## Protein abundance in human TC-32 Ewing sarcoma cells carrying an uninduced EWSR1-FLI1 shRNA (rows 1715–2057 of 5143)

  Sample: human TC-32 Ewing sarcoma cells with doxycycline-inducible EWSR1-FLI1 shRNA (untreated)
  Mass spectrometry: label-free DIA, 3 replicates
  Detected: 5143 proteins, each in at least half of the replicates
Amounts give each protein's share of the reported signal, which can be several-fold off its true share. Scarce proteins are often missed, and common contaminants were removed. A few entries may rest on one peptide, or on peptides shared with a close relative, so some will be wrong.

rank	gene	share (ppm)
1715	KLC2	71
1716	MFN1	71
1717	ABHD10	71
1718	STXBP1	71
1719	HGS	71
1720	LNPK	70
1721	GNG5	70
1722	NCAPH	70
1723	NDUFA4	70
1724	ASH2L	70
1725	PGP	70
1726	PLPBP	70
1727	CRNKL1	70
1728	RAB13	70
1729	PGRMC2	70
1730	ABCB11	70
1731	L1RE1	70
1732	SEPTIN6	70
1733	NIPSNAP1	70
1734	JPT2	70
1735	PPFIA1	70
1736	FTO	70
1737	BLTP3B	70
1738	CPNE1	70
1739	SLC25A11	70
1740	TUBGCP3	69
1741	LUC7L	69
1742	LYAR	69
1743	EIF2B3	69
1744	WASHC4	69
1745	PDS5B	69
1746	LSM2	69
1747	PPME1	69
1748	CD81	69
1749	NUP214	69
1750	OPLAH	69
1751	KPNA1	69
1752	PCLO	69
1753	ATP6V1G1	69
1754	RPA3	69
1755	EEA1	69
1756	MTX1	69
1757	EXOSC6	69
1758	LYPLA1	69
1759	ATP5PD	69
1760	SRSF9	68
1761	ANAPC7	68
1762	PWP1	68
1763	GTF3C4	68
1764	PPP1R8	68
1765	PAF1	68
1766	PCNP	68
1767	DDX27	68
1768	TIA1	68
1769	PARP9	68
1770	DDX56	68
1771	GTF2H1	68
1772	SCARB2	68
1773	DCPS	68
1774	RABGAP1	68
1775	CHD1L	68
1776	ROCK2	68
1777	EIF5	68
1778	SCP2	68
1779	AK1	67
1780	INTS2	67
1781	UTP11	67
1782	ITGAV	67
1783	PYCR3	67
1784	OGFR	67
1785	YTHDF2	67
1786	BROX	67
1787	NDUFA13	67
1788	MRPL24	67
1789	STK4	67
1790	NIFK	67
1791	FAM120A	67
1792	FBXO22	67
1793	TMOD3	67
1794	CDC40	67
1795	RPS29	67
1796	COASY	66
1797	GNAQ	66
1798	LSM12	66
1799	LZTFL1	66
1800	RAE1	66
1801	SRI	66
1802	USP8	66
1803	IKBKB	66
1804	COPS5	66
1805	TBR1	66
1806	NQO1	66
1807	PPM1F	66
1808	PXN	66
1809	CARHSP1	66
1810	STAU2	66
1811	DIMT1	66
1812	PAPOLA	65
1813	EARS2	65
1814	MTOR	65
1815	TXNDC5	65
1816	THY1	65
1817	KANK1	65
1818	HDGFL2	65
1819	STX7	65
1820	FLOT2	65
1821	FANCI	65
1822	PPP6C	65
1823	CSK	65
1824	STRN	65
1825	NUTF2	65
1826	RUFY1	65
1827	GIT2	65
1828	ZNF532	64
1829	HTATSF1	64
1830	SRRM1	64
1831	TRRAP	64
1832	NUP107	64
1833	UBE2Z	64
1834	FAM91A1	64
1835	PLRG1	64
1836	UBXN7	64
1837	PCK2	64
1838	MRPS9	64
1839	THUMPD1	64
1840	RHOT2	64
1841	FAM98A	64
1842	ZFR	64
1843	RAB6A	64
1844	EXD2	64
1845	MYH11	63
1846	NUP153	63
1847	MAP4K4	63
1848	NOL6	63
1849	ADAM17	63
1850	SNX3	63
1851	EXOSC9	63
1852	CTBP1	63
1853	NELFE	63
1854	CDC27	63
1855	CADM1	63
1856	PTPRF	63
1857	SYNM	63
1858	USP15	63
1859	AIDA	63
1860	METTL13	63
1861	CSTF1	63
1862	FBLL1	63
1863	DNPH1	63
1864	DNAJA3	63
1865	HSPBP1	62
1866	SUGP2	62
1867	CLINT1	62
1868	UBR5	62
1869	KLHL7	62
1870	USP24	62
1871	DDX54	62
1872	CEBPZ	62
1873	ZNF326	62
1874	PDCD6	62
1875	KIF11	62
1876	RCN2	62
1877	LSM14B	62
1878	SON	62
1879	NOSIP	62
1880	PPP2R5D	62
1881	PYCR1	61
1882	NHLRC2	61
1883	NUP54	61
1884	NUFIP2	61
1885	MRC2	61
1886	PCBD2	61
1887	BYSL	61
1888	PYM1	61
1889	MRPS34	61
1890	STX12	61
1891	SAP18	61
1892	PARN	61
1893	VPS4A	61
1894	MRPL2	61
1895	TLE3	61
1896	SKIC8	61
1897	MRPL58	61
1898	MAP2K2	61
1899	POLDIP3	61
1900	CCDC6	60
1901	FNTA	60
1902	POFUT1	60
1903	DHX8	60
1904	KIAA1217	60
1905	AASS	60
1906	WDFY1	60
1907	MYG1	60
1908	OSBPL9	60
1909	PPP1CA	60
1910	ECHDC1	60
1911	MEPCE	60
1912	ALG9	60
1913	CHERP	60
1914	UFC1	60
1915	CLPP	60
1916	MRPL23	60
1917	CBX1	59
1918	POGLUT3	59
1919	HDHD5	59
1920	TMED5	59
1921	FANCD2	59
1922	DPP8	59
1923	IDH3A	59
1924	ACSL3	59
1925	MRPL46	59
1926	SF3B6	59
1927	PRPS2	59
1928	EXOC7	59
1929	NHP2	59
1930	BCAT2	59
1931	MBOAT7	59
1932	HNRNPLL	59
1933	SLC25A1	59
1934	ZMPSTE24	58
1935	LSM14A	58
1936	NF1	58
1937	ZC3H11A	58
1938	TJP2	58
1939	DDRGK1	58
1940	ANK2	58
1941	GTF2F1	58
1942	VRK1	58
1943	NXF1	58
1944	MRPS7	58
1945	CCDC88A	58
1946	NDUFB9	58
1947	LARP7	58
1948	UQCRFS1	58
1949	ATP5MK	58
1950	PNPT1	58
1951	MRPL19	58
1952	GPHN	58
1953	AKR7A2	58
1954	MRPL4	58
1955	FKBP1A	57
1956	CENPF	57
1957	IFT25	57
1958	SPECC1L	57
1959	ATR	57
1960	MRPL1	57
1961	COLGALT1	57
1962	CLASP2	57
1963	GIGYF2	57
1964	CFL2	57
1965	CHTOP	57
1966	SRPRA	56
1967	TMED2	56
1968	FHL1	56
1969	PQBP1	56
1970	UTP20	56
1971	HIBCH	56
1972	RBBP5	56
1973	LAMB1	56
1974	CERS2	56
1975	ARF5	56
1976	PTGES2	56
1977	CRIP1	56
1978	LAMP1	56
1979	ATAD2	56
1980	AFAP1	56
1981	PPFIBP1	56
1982	DNAJC2	56
1983	AASDHPPT	56
1984	LDHAL6A	56
1985	ARHGAP4	56
1986	RBMX	56
1987	NDUFB4	56
1988	NAA25	55
1989	MAP2K1	55
1990	DIDO1	55
1991	CTSL	55
1992	TIAL1	55
1993	TRIM16	55
1994	TBC1D9B	55
1995	PRRC1	55
1996	ILK	55
1997	NDUFB5	55
1998	PABPN1	55
1999	TRIP10	55
2000	SWAP70	55
2001	STUB1	55
2002	MAP7D1	55
2003	RB1	55
2004	MSTO1	55
2005	RBM26	55
2006	EBNA1BP2	55
2007	RABGGTB	55
2008	TRMT112	55
2009	PDE5A	54
2010	NAMPT	54
2011	TBXAS1	54
2012	PUS1	54
2013	RBM10	54
2014	TMEM109	54
2015	ZC3H12D	54
2016	GATD3	54
2017	PPFIA3	54
2018	NDRG3	54
2019	UBE4B	54
2020	COPS6	54
2021	ACOX1	54
2022	NDUFV2	54
2023	TMEM33	54
2024	CC2D1B	54
2025	IMPA1	54
2026	TOMM20	54
2027	RBM4	54
2028	OAS2	54
2029	HECTD3	54
2030	NOC2L	54
2031	WDR43	54
2032	MAP1S	53
2033	ATP2B4	53
2034	TBL2	53
2035	CHAMP1	53
2036	RPL7L1	53
2037	NBEAL2	53
2038	GNA13	53
2039	PIK3C3	53
2040	BRIX1	53
2041	FERMT2	53
2042	FOXK2	53
2043	SKIC3	53
2044	SDHB	53
2045	SNX6	53
2046	MYO9B	53
2047	ITGB6	53
2048	SMARCD1	53
2049	UBE2V1	53
2050	SRSF4	53
2051	RAPH1	53
2052	WDHD1	53
2053	PDHX	53
2054	COPS7A	52
2055	DCLK1	52
2056	HMOX2	52
2057	HSPA6	52